5575492 (Cytochrome c domain-containing protein), Aedes aegypti

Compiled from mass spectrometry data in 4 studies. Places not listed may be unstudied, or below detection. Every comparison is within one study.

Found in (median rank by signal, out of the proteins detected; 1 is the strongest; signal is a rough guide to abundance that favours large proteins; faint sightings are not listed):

midgut: rank 320 of 2900 (1 study)
testis (Aedes aegypti with Wolbachia pipientis): rank 510 of 2400 (1 study)
larva: rank 400 of 860 (1 study)
embryo (Aedes aegypti with Wolbachia pipientis): rank 580 of 1000 (1 study)
Aag-2 cells: rank 960 of 1400 (1 study)